== AGT, Alanine--glyoxylate aminotransferase in Aedes aegypti ==

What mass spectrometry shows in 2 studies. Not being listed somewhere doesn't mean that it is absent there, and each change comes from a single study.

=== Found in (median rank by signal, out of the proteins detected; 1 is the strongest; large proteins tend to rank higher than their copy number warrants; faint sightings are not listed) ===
- hemolymph [#260 of 1100 (1 study)]
- testis (Aedes aegypti with Wolbachia pipientis) [#1200 of 2400 (1 study)]

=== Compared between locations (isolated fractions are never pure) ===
- early embryo vs testis [Aedes aegypti]: quantified only in testis (n=3)